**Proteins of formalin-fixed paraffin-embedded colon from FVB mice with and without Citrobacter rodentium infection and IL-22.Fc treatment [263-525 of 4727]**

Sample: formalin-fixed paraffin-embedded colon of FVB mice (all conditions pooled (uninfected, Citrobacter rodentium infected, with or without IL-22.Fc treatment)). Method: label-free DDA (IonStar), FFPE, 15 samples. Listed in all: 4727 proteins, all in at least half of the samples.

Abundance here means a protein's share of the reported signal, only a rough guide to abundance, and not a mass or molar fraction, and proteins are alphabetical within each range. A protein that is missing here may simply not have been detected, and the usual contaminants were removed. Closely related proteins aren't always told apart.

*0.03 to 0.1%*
Symbol,Protein
Actr3,Actin-related protein 3
Akr1a1,Aldo-keto reductase family 1 member A1
Aldh1a2,Retinal dehydrogenase 2
Aldh1l1,Cytosolic 10-formyltetrahydrofolate dehydrogenase
Anxa3,Annexin A3
Ap1b1,AP-1 complex subunit beta-1
Arcn1,Coatomer subunit delta
Arf1,ADP-ribosylation factor 1
Arpc1b,Actin-related protein 2/3 complex subunit 1B
Arpc2,Actin-related protein 2/3 complex subunit 2
Atp1a4,Sodium/potassium-transporting ATPase subunit alpha-4
Atp1b1,Sodium/potassium-transporting ATPase subunit beta-1
Atp5f1c,"ATP synthase F(1) complex subunit gamma, mitochondrial"
Atp5pb,"ATP synthase peripheral stalk subunit b, mitochondrial"
Atp5pd,"ATP synthase peripheral stalk subunit d, mitochondrial"
Atp5po,"ATP synthase peripheral stalk subunit OSCP, mitochondrial"
Ca1,Carbonic anhydrase 1
Ca3,Carbonic anhydrase 3
Cbr1,Carbonyl reductase [NADPH] 1
Cct3,T-complex protein 1 subunit gamma
Cdh17,Cadherin-17
Clca1,Calcium-activated chloride channel regulator 1
Clic1,Chloride intracellular channel protein 1
Col4a1,Collagen alpha-1(IV) chain
Copb2,Coatomer subunit beta'
Coro1a,Coronin-1A
Cox6a1,"Cytochrome c oxidase subunit 6A1, mitochondrial"
Cox6c,Cytochrome c oxidase subunit 6C
Crip1,Cysteine-rich protein 1
Csrp1,Cysteine and glycine-rich protein 1
Ctnnb1,Catenin beta-1
Cyc1,"Cytochrome c1, heme protein, mitochondrial"
Ddx3y,ATP-dependent RNA helicase DDX3Y
Dld,"Dihydrolipoyl dehydrogenase, mitochondrial"
Eef1d,Elongation factor 1-delta
Ehd2,EH domain-containing protein 2
Eif2s3x,"Eukaryotic translation initiation factor 2 subunit 3, X-linked"
Eif3a,Eukaryotic translation initiation factor 3 subunit A
Eif3b,Eukaryotic translation initiation factor 3 subunit B
Eif3c,Eukaryotic translation initiation factor 3 subunit C
Eppk1,Epiplakin
Ethe1,"Persulfide dioxygenase ETHE1, mitochondrial"
Fbl,rRNA 2'-O-methyltransferase fibrillarin
G6pdx,Glucose-6-phosphate 1-dehydrogenase X
Ganab,Neutral alpha-glucosidase AB
Gstp1,Glutathione S-transferase P 1
H2-Ab1,"H-2 class II histocompatibility antigen, A-Q beta chain"
H2-D1,"H-2 class I histocompatibility antigen, D-B alpha chain"
H2-L,"H-2 class I histocompatibility antigen, L-D alpha chain"
Hadhb,"Trifunctional enzyme subunit beta, mitochondrial"
Hdlbp,Vigilin
Hint1,Adenosine 5'-monophosphoramidase HINT1
Hk1,Hexokinase-1
Hk2,Hexokinase-2
Hmgb2,High mobility group protein B2
Hnrnph1,Heterogeneous nuclear ribonucleoprotein H
Hyou1,Hypoxia up-regulated protein 1
Idh3a,"Isocitrate dehydrogenase [NAD] subunit alpha, mitochondrial"
Ilk,Scaffold protein ILK
Immt,MICOS complex subunit Mic60
Iqgap2,Ras GTPase-activating-like protein IQGAP2
Isyna1,Inositol-3-phosphate synthase 1
Itgb1,Integrin beta-1
Jup,Junction plakoglobin
Krt20,"Keratin, type I cytoskeletal 20"
Lamb2,Laminin subunit beta-2
Lap3,Cytosol aminopeptidase
Lcp1,Plastin-2
Lgals3,Galectin-3
Lmnb1,Lamin-B1
Lpp,Lipoma-preferred partner homolog
Mapk3,Mitogen-activated protein kinase 3
Mybbp1a,Myb-binding protein 1A
Myh3,Myosin-3
Myl6,Myosin light polypeptide 6
Myo1c,Unconventional myosin-Ic
Nars1,"Asparagine--tRNA ligase, cytoplasmic"
Ndufv1,"NADH dehydrogenase [ubiquinone] flavoprotein 1, mitochondrial"
Nid1,Nidogen-1
Pa2g4,Proliferation-associated protein 2G4
Pcbp1,Poly(rC)-binding protein 1
Pdlim7,PDZ and LIM domain protein 7
Pdxdc1,Pyridoxal-dependent decarboxylase domain-containing protein 1
Pgk2,Phosphoglycerate kinase 2
Postn,Periostin
Ppp1ca,Serine/threonine-protein phosphatase PP1-alpha catalytic subunit
Ppp1cb,Serine/threonine-protein phosphatase PP1-beta catalytic subunit
Ppp1cc,Serine/threonine-protein phosphatase PP1-gamma catalytic subunit
Psmd2,26S proteasome non-ATPase regulatory subunit 2
Rac2,Ras-related C3 botulinum toxin substrate 2
Rcn3,Reticulocalbin-3
Rhoc,Rho-related GTP-binding protein RhoC
Rpl13a,Large ribosomal subunit protein uL13
Rpl18a,Large ribosomal subunit protein eL20
Rpl19,Large ribosomal subunit protein eL19
Rpl27a,Large ribosomal subunit protein uL15
Rpl32,Large ribosomal subunit protein eL32
Rpl34,Large ribosomal subunit protein eL34
Rpl35a,Large ribosomal subunit protein eL33
Rpn1,Dolichyl-diphosphooligosaccharide--protein glycosyltransferase subunit 1
Rps12,Small ribosomal subunit protein eS12
Rps17,Small ribosomal subunit protein eS17
Rps26,Small ribosomal subunit protein eS26
Rps28,Small ribosomal subunit protein eS28
Rps6ka1,Ribosomal protein S6 kinase alpha-1
Rpsa,Small ribosomal subunit protein uS2
S100a6,Protein S100-A6
Septin6,Septin-6
Serpinb1a,Leukocyte elastase inhibitor A
Serpinb6,Serpin B6
Serpinh1,Serpin H1
Slc12a2,Solute carrier family 12 member 2
Slc25a3,Solute carrier family 25 member 3
Smtn,Smoothelin
Sod1,Superoxide dismutase [Cu-Zn]
Sri,Sorcin
Tcp1,T-complex protein 1 subunit alpha
Tnc,Tenascin
Tpm3,Tropomyosin alpha-3 chain
Uqcrb,Cytochrome b-c1 complex subunit 7
Uqcrc1,"Cytochrome b-c1 complex subunit 1, mitochondrial"
Vdac2,Non-selective voltage-gated ion channel VDAC2
Wdr1,WD repeat-containing protein 1
Ybx1,Y-box-binding protein 1
Ybx3,Y-box-binding protein 3

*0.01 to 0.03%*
Gene,Description
Acaa2,"3-ketoacyl-CoA thiolase, mitochondrial"
Acads,"Short-chain specific acyl-CoA dehydrogenase, mitochondrial"
Aco1,Cytoplasmic aconitate hydratase
Acss2,"Acetyl-coenzyme A synthetase, cytoplasmic"
Ak2,"Adenylate kinase 2, mitochondrial"
Akr1b1,Aldo-keto reductase family 1 member B1
Aldh1l2,Mitochondrial 10-formyltetrahydrofolate dehydrogenase
Aldh9a1,4-trimethylaminobutyraldehyde dehydrogenase
Aoc3,Amine oxidase [copper-containing] 3
Apoa1,Apolipoprotein A-I
Arf2,ADP-ribosylation factor 2
Arf4,ADP-ribosylation factor 4
Arf5,ADP-ribosylation factor 5
Arpc4,Actin-related protein 2/3 complex subunit 4
Arpc5,Actin-related protein 2/3 complex subunit 5
Arpp19,cAMP-regulated phosphoprotein 19
Atp1a3,Sodium/potassium-transporting ATPase subunit alpha-3
Atp6v1a,V-type proton ATPase catalytic subunit A
C3,Complement C3
Cad,Multifunctional protein CAD
Cand1,Cullin-associated NEDD8-dissociated protein 1
Canx,Calnexin
Cap1,Adenylyl cyclase-associated protein 1
Capzb,F-actin-capping protein subunit beta
Cavin1,Caveolae-associated protein 1
Cct6a,T-complex protein 1 subunit zeta
Col12a1,Collagen alpha-1(XII) chain
Col4a2,Collagen alpha-2(IV) chain
Copg1,Coatomer subunit gamma-1
Coro1b,Coronin-1B
Coro1c,Coronin-1C
Cotl1,Coactosin-like protein
Cox4i1,"Cytochrome c oxidase subunit 4 isoform 1, mitochondrial"
Ctnna1,Catenin alpha-1
Cyb5r3,NADH-cytochrome b5 reductase 3
Ddb1,DNA damage-binding protein 1
Ddx1,ATP-dependent RNA helicase DDX1
Ddx21,Nucleolar RNA helicase 2
Dhx9,ATP-dependent RNA helicase A
Dpysl2,Dihydropyrimidinase-related protein 2
Eif2s3y,"Eukaryotic translation initiation factor 2 subunit 3, Y-linked"
Eif4b,Eukaryotic translation initiation factor 4B
Eprs1,Bifunctional glutamate/proline--tRNA ligase
Esd,S-formylglutathione hydrolase
Fermt2,Fermitin family homolog 2
G3bp1,Ras GTPase-activating protein-binding protein 1
Gars1,Glycine--tRNA ligase
Gdi1,Rab GDP dissociation inhibitor alpha
Gfpt1,Glutamine--fructose-6-phosphate aminotransferase [isomerizing] 1
Gpx2,Glutathione peroxidase 2
Hmgcs2,"Hydroxymethylglutaryl-CoA synthase, mitochondrial"
Hnrnpc,Heterogeneous nuclear ribonucleoproteins C1/C2
Hnrnph2,Heterogeneous nuclear ribonucleoprotein H2
Hspa1a,Heat shock 70 kDa protein 1A
Hspa2,Heat shock-related 70 kDa protein 2
Iars1,"Isoleucine--tRNA ligase, cytoplasmic"
Idh3g,"Isocitrate dehydrogenase [NAD] subunit gamma 1, mitochondrial"
Ina,Alpha-internexin
Kars1,Lysine--tRNA ligase
Kpnb1,Importin subunit beta-1
Lama5,Laminin subunit alpha-5
Lamc1,Laminin subunit gamma-1
Lars1,"Leucine--tRNA ligase, cytoplasmic"
Lima1,LIM domain and actin-binding protein 1
Lta4h,Leukotriene A-4 hydrolase
Lum,Lumican
Macroh2a1,Core histone macro-H2A.1
Maoa,Amine oxidase [flavin-containing] A
Mapk1,Mitogen-activated protein kinase 1
Mapre1,Microtubule-associated protein RP/EB family member 1
Misp,Mitotic interactor and substrate of PLK1
Myh6,Myosin-6
Myo1a,Unconventional myosin-Ia
Myo1d,Unconventional myosin-Id
Ndufs1,"NADH-ubiquinone oxidoreductase 75 kDa subunit, mitochondrial"
Ndufs2,"NADH dehydrogenase [ubiquinone] iron-sulfur protein 2, mitochondrial"
Nop56,Nucleolar protein 56
Nt5c,"5'(3')-deoxyribonucleotidase, cytosolic type"
Park7,Parkinson disease protein 7 homolog
Pcna,Proliferating cell nuclear antigen
Pdcd6ip,Programmed cell death 6-interacting protein
Pdhb,"Pyruvate dehydrogenase E1 component subunit beta, mitochondrial"
Pdia4,Protein disulfide-isomerase A4
Pdlim3,PDZ and LIM domain protein 3
Pgam2,Phosphoglycerate mutase 2
Pgd,"6-phosphogluconate dehydrogenase, decarboxylating"
Pgls,6-phosphogluconolactonase
Phb1,Prohibitin 1
Ppp1r12a,Protein phosphatase 1 regulatory subunit 12A
Prpf8,Pre-mRNA-processing-splicing factor 8
Prph,Peripherin
Psma3,Proteasome subunit alpha type-3
Psma4,Proteasome subunit alpha type-4
Psma6,Proteasome subunit alpha type-6
Psma7,Proteasome subunit alpha type-7
Psmb1,Proteasome subunit beta type-1
Psmc2,26S proteasome regulatory subunit 7
Psmd11,26S proteasome non-ATPase regulatory subunit 11
Psmd3,26S proteasome non-ATPase regulatory subunit 3
Psme1,Proteasome activator complex subunit 1
Rab1b,Ras-related protein Rab-1B
Ran,GTP-binding nuclear protein Ran
Rap1a,Ras-related protein Rap-1A
Rap1b,Ras-related protein Rap-1b
Rars1,"Arginine--tRNA ligase, cytoplasmic"
Rbbp7,Histone-binding protein RBBP7
Rnh1,Ribonuclease inhibitor
Rpl22,Large ribosomal subunit protein eL22
Rpl24,Large ribosomal subunit protein eL24
Rpl30,Large ribosomal subunit protein eL30
Rpn2,Dolichyl-diphosphooligosaccharide--protein glycosyltransferase subunit 2
Rps15,Small ribosomal subunit protein uS19
Rps24,Small ribosomal subunit protein eS24
Rps27l,Small ribosomal subunit protein eS27-like
Rps6ka3,Ribosomal protein S6 kinase alpha-3
Rrbp1,Ribosome-binding protein 1
Samhd1,Deoxynucleoside triphosphate triphosphohydrolase SAMHD1
Sec31a,Protein transport protein Sec31A
Serbp1,SERPINE1 mRNA-binding protein 1
Sfn,14-3-3 protein sigma
Slc25a12,"Electrogenic aspartate/glutamate antiporter SLC25A12, mitochondrial"
Snrnp200,U5 small nuclear ribonucleoprotein 200 kDa helicase
Sqor,"Sulfide:quinone oxidoreductase, mitochondrial"
Srsf1,Serine/arginine-rich splicing factor 1
Srsf7,Serine/arginine-rich splicing factor 7
Stip1,Stress-induced-phosphoprotein 1
Tars1,"Threonine--tRNA ligase 1, cytoplasmic"
Tgfbi,Transforming growth factor-beta-induced protein ig-h3
Tm9sf2,Transmembrane 9 superfamily member 2
Tmpo,"Lamina-associated polypeptide 2, isoforms beta/delta/epsilon/gamma"
Txnrd1,"Thioredoxin reductase 1, cytoplasmic"
Ugdh,UDP-glucose 6-dehydrogenase
Upf1,Regulator of nonsense transcripts 1
Vars1,Valine--tRNA ligase
Vdac1,Non-selective voltage-gated ion channel VDAC1
Wars1,"Tryptophan--tRNA ligase, cytoplasmic"
Ybx2,Y-box-binding protein 2
Zg16,Zymogen granule membrane protein 16